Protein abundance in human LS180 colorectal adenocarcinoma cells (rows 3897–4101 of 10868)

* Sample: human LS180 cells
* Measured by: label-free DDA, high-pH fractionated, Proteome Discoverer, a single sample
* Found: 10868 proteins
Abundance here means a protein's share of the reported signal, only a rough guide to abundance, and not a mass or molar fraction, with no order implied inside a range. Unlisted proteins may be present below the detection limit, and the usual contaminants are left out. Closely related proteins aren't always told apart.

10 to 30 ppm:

| Symbol | Protein |
| --- | --- |
| AAMP | Angio-associated migratory cell protein |
| ABCB7 | Iron-sulfur clusters transporter ABCB7, mitochondrial |
| ABCC3 | ATP-binding cassette sub-family C member 3 |
| ABCC4 | ATP-binding cassette sub-family C member 4 |
| ACTR5 | Actin-related protein 5 |
| ADD2 | Beta-adducin |
| AGPAT3 | 1-acyl-sn-glycerol-3-phosphate acyltransferase gamma |
| AKR1C2 | Aldo-keto reductase family 1 member C2 |
| ALDH5A1 | Succinate-semialdehyde dehydrogenase, mitochondrial |
| ALG11 | GDP-Man:Man(3)GlcNAc(2)-PP-Dol alpha-1,2-mannosyltransferase |
| AMDHD2 | N-acetylglucosamine-6-phosphate deacetylase |
| AMFR | E3 ubiquitin-protein ligase AMFR |
| APOO | MICOS complex subunit MIC26 |
| ASCC2 | Activating signal cointegrator 1 complex subunit 2 |
| ASF1A | Histone chaperone ASF1A |
| ATG4B | Cysteine protease ATG4B |
| ATP7A | Copper-transporting ATPase 1 |
| BLOC1S5 | Biogenesis of lysosome-related organelles complex 1 subunit 5 |
| BLTP3A | Bridge-like lipid transfer protein family member 3A |
| C1orf198 | Uncharacterized protein C1orf198 |
| CCDC59 | Thyroid transcription factor 1-associated protein 26 |
| CCDC88A | Girdin |
| CCNB2 | G2/mitotic-specific cyclin-B2 |
| CD81 | CD81 antigen |
| CDK5RAP1 | Mitochondrial tRNA methylthiotransferase CDK5RAP1 |
| CEBPB | CCAAT/enhancer-binding protein beta |
| CENPB | Major centromere autoantigen B |
| CENPE | Centromere-associated protein E |
| CEP135 | Centrosomal protein of 135 kDa |
| CES2 | Cocaine esterase |
| CHCHD2 | Coiled-coil-helix-coiled-coil-helix domain-containing protein 2 |
| CHD7 | Chromodomain-helicase-DNA-binding protein 7 |
| CHMP4C | Charged multivesicular body protein 4c |
| CHMP7 | Charged multivesicular body protein 7 |
| CIAO2A | Cytosolic iron-sulfur assembly component 2A |
| CMSS1 | Protein CMSS1 |
| COBLL1 | Cordon-bleu protein-like 1 |
| COQ7 | NADPH-dependent 3-demethoxyubiquinone 3-hydroxylase, mitochondrial |
| CSPG4 | Chondroitin sulfate proteoglycan 4 |
| CUTA | Protein CutA |
| CYB5R1 | NADH-cytochrome b5 reductase 1 |
| CYP4F12 | Cytochrome P450 4F12 |
| DCTN3 | Dynactin subunit 3 |
| DDX49 | Probable ATP-dependent RNA helicase DDX49 |
| DEF6 | Differentially expressed in FDCP 6 homolog |
| DHX32 | Putative pre-mRNA-splicing factor ATP-dependent RNA helicase DHX32 |
| DHX34 | Probable ATP-dependent RNA helicase DHX34 |
| DHX35 | Probable ATP-dependent RNA helicase DHX35 |
| DIAPH3 | Protein diaphanous homolog 3 |
| DLG5 | Disks large homolog 5 |
| DMXL1 | DmX-like protein 1 |
| DOHH | Deoxyhypusine hydroxylase |
| DPH5 | Diphthine methyl ester synthase |
| DUS1L | tRNA-dihydrouridine(16/17) synthase [NAD(P)(+)]-like |
| EIF4ENIF1 | Eukaryotic translation initiation factor 4E transporter |
| ELF1 | ETS-related transcription factor Elf-1 |
| ERAL1 | GTPase Era, mitochondrial |
| ERGIC3 | Endoplasmic reticulum-Golgi intermediate compartment protein 3 |
| ETNK1 | Ethanolamine kinase 1 |
| FAM111B | Serine protease FAM111B |
| FARS2 | Phenylalanine--tRNA ligase, mitochondrial |
| FBXL18 | F-box/LRR-repeat protein 18 |
| FCF1 | rRNA-processing protein FCF1 homolog |
| FN1 | Fibronectin |
| FNDC3B | Fibronectin type III domain-containing protein 3B |
| FOXK2 | Forkhead box protein K2 |
| GAN | Gigaxonin |
| GCC1 | GRIP and coiled-coil domain-containing protein 1 |
| GFER | FAD-linked sulfhydryl oxidase ALR |
| GGCX | Vitamin K-dependent gamma-carboxylase |
| GLMN | Glomulin |
| GLRX | Glutaredoxin-1 |
| GTF2E2 | Transcription initiation factor IIE subunit beta |
| GTPBP6 | Putative GTP-binding protein 6 |
| HAUS5 | HAUS augmin-like complex subunit 5 |
| HDAC4 | Histone deacetylase 4 |
| HDAC7 | Histone deacetylase 7 |
| HDDC3 | Guanosine-3',5'-bis(diphosphate) 3'-pyrophosphohydrolase MESH1 |
| HPF1 | Histone PARylation factor 1 |
| HPS6 | BLOC-2 complex member HPS6 |
| HSPA2 | Heat shock-related 70 kDa protein 2 |
| IFT27 | Intraflagellar transport protein 27 homolog |
| IMPA2 | Inositol monophosphatase 2 |
| INTS7 | Integrator complex subunit 7 |
| ISY1 | Pre-mRNA-splicing factor ISY1 homolog |
| JMJD6 | Bifunctional arginine demethylase and lysyl-hydroxylase JMJD6 |
| KANK1 | KN motif and ankyrin repeat domain-containing protein 1 |
| KCMF1 | E3 ubiquitin-protein ligase KCMF1 |
| KIF3A | Kinesin-like protein KIF3A |
| KNL1 | Outer kinetochore KNL1 complex subunit KNL1 |
| LIMCH1 | LIM and calponin homology domains-containing protein 1 |
| LPCAT2 | Lysophosphatidylcholine acyltransferase 2 |
| LRATD2 | Protein LRATD2 |
| MAGED2 | Melanoma-associated antigen D2 |
| MAP3K2 | Mitogen-activated protein kinase kinase kinase 2 |
| MARK3 | MAP/microtubule affinity-regulating kinase 3 |
| MB21D2 | Nucleotidyltransferase MB21D2 |
| MBNL1 | Muscleblind-like protein 1 |
| METTL16 | RNA N(6)-adenosine-methyltransferase METTL16 |
| MGLL | Monoglyceride lipase |
| MICALL1 | MICAL-like protein 1 |
| MICU1 | Calcium uptake protein 1, mitochondrial |
| MKLN1 | Muskelin |
| MORC3 | MORC family CW-type zinc finger protein 3 |
| MOSPD2 | Motile sperm domain-containing protein 2 |
| MPC2 | Mitochondrial pyruvate carrier 2 |
| MROH1 | Maestro heat-like repeat-containing protein family member 1 |
| MSRA | Mitochondrial peptide methionine sulfoxide reductase |
| MSTO1 | Protein misato homolog 1 |
| MT-ATP6 | ATP synthase F(0) complex subunit a |
| MTA3 | Metastasis-associated protein MTA3 |
| NDUFB1 | NADH dehydrogenase [ubiquinone] 1 beta subcomplex subunit 1 |
| NEU1 | Sialidase-1 |
| NFX1 | Transcriptional repressor NF-X1 |
| NHSL1 | NHS-like protein 1 |
| NOS1AP | Carboxyl-terminal PDZ ligand of neuronal nitric oxide synthase protein |
| NSD3 | Histone-lysine N-methyltransferase NSD3 |
| NUP42 | Nucleoporin NUP42 |
| NUP58 | Nucleoporin p58/p45 |
| OS9 | Protein OS-9 |
| OSGEPL1 | tRNA N6-adenosine threonylcarbamoyltransferase, mitochondrial |
| PACS1 | Phosphofurin acidic cluster sorting protein 1 |
| PALS2 | Protein PALS2 |
| PAM16 | Mitochondrial import inner membrane translocase subunit TIM16 |
| PDE4DIP | Myomegalin |
| PDF | Peptide deformylase, mitochondrial |
| PEF1 | Peflin |
| PEX3 | Peroxisomal biogenesis factor 3 |
| PHKA1 | Phosphorylase b kinase regulatory subunit alpha, skeletal muscle isoform |
| PHPT1 | 14 kDa phosphohistidine phosphatase |
| PIBF1 | Progesterone-induced-blocking factor 1 |
| PLCB1 | 1-phosphatidylinositol 4,5-bisphosphate phosphodiesterase beta-1 |
| POLR2G | DNA-directed RNA polymerase II subunit RPB7 |
| POLR2J | DNA-directed RNA polymerase II subunit RPB11-a |
| POLR3E | DNA-directed RNA polymerase III subunit RPC5 |
| PPP3R1 | Calcineurin subunit B type 1 |
| PPP4R1 | Serine/threonine-protein phosphatase 4 regulatory subunit 1 |
| PREPL | Prolyl endopeptidase-like |
| PRMT3 | Protein arginine N-methyltransferase 3 |
| PTPMT1 | Phosphatidylglycerophosphatase and protein-tyrosine phosphatase 1 |
| PYCARD | Apoptosis-associated speck-like protein containing a CARD |
| RAB20 | Ras-related protein Rab-20 |
| RAB5B | Ras-related protein Rab-5B |
| RAPGEF6 | Rap guanine nucleotide exchange factor 6 |
| RBM5 | RNA-binding protein 5 |
| REEP4 | Receptor expression-enhancing protein 4 |
| RIOK1 | Serine/threonine-protein kinase RIO1 |
| RMC1 | Regulator of MON1-CCZ1 complex |
| RMND1 | Required for meiotic nuclear division protein 1 homolog |
| RSBN1L | Lysine-specific demethylase RSBN1L |
| RSRC2 | Arginine/serine-rich coiled-coil protein 2 |
| SEC14L1 | SEC14-like protein 1 |
| SETD2 | Histone-lysine N-methyltransferase SETD2 |
| SETDB1 | Histone-lysine N-methyltransferase SETDB1 |
| SHROOM3 | Protein Shroom3 |
| SIL1 | Nucleotide exchange factor SIL1 |
| SIRT6 | NAD-dependent protein deacylase sirtuin-6 |
| SLC25A20 | Mitochondrial carnitine/acylcarnitine carrier protein |
| SLC25A4 | ADP/ATP translocase 1 |
| SLC44A2 | Choline transporter-like protein 2 |
| SMG8 | Nonsense-mediated mRNA decay factor SMG8 |
| SMYD2 | N-lysine methyltransferase SMYD2 |
| SP100 | Nuclear autoantigen Sp-100 |
| SPAST | Spastin |
| SPCS3 | Signal peptidase complex subunit 3 |
| SRCAP | Helicase SRCAP |
| SSR3 | Translocon-associated protein subunit gamma |
| STK26 | Serine/threonine-protein kinase 26 |
| STK4 | Serine/threonine-protein kinase 4 |
| SUGP1 | SURP and G-patch domain-containing protein 1 |
| SYTL1 | Synaptotagmin-like protein 1 |
| SYVN1 | E3 ubiquitin-protein ligase synoviolin |
| TAF6L | TAF6-like RNA polymerase II p300/CBP-associated factor-associated factor 65 kDa subunit 6L |
| TAMM41 | Phosphatidate cytidylyltransferase, mitochondrial |
| TASOR2 | Protein TASOR 2 |
| TCEA3 | Transcription elongation factor A protein 3 |
| TDRD3 | Tudor domain-containing protein 3 |
| TDRD7 | Tudor domain-containing protein 7 |
| TIMM21 | Mitochondrial import inner membrane translocase subunit Tim21 |
| TMTC3 | Protein O-mannosyl-transferase TMTC3 |
| TOLLIP | Toll-interacting protein |
| TOP3A | DNA topoisomerase 3-alpha |
| TOR1A | Torsin-1A |
| TRAPPC10 | Trafficking protein particle complex subunit 10 |
| TRAPPC11 | Trafficking protein particle complex subunit 11 |
| TRIM47 | E3 ubiquitin-protein ligase TRIM47 |
| TRIT1 | tRNA dimethylallyltransferase |
| TRMT10A | tRNA methyltransferase 10 homolog A |
| TSEN34 | tRNA-splicing endonuclease subunit Sen34 |
| TSPAN6 | Tetraspanin-6 |
| TTF2 | Transcription termination factor 2 |
| TYK2 | Non-receptor tyrosine-protein kinase TYK2 |
| UBR3 | E3 ubiquitin-protein ligase UBR3 |
| UIMC1 | BRCA1-A complex subunit RAP80 |
| UNC13B | Protein unc-13 homolog B |
| UNK | RING finger protein unkempt homolog |
| USP25 | Ubiquitin carboxyl-terminal hydrolase 25 |
| VPS16 | Vacuolar protein sorting-associated protein 16 homolog |
| WIPF2 | WAS/WASL-interacting protein family member 2 |
| WIPI2 | WD repeat domain phosphoinositide-interacting protein 2 |
| XIAP | E3 ubiquitin-protein ligase XIAP |
| ZBTB21 | Zinc finger and BTB domain-containing protein 21 |
| ZC3HAV1L | Zinc finger CCCH-type antiviral protein 1-like |
| ZDHHC5 | Palmitoyltransferase ZDHHC5 |
| ZMAT2 | Zinc finger matrin-type protein 2 |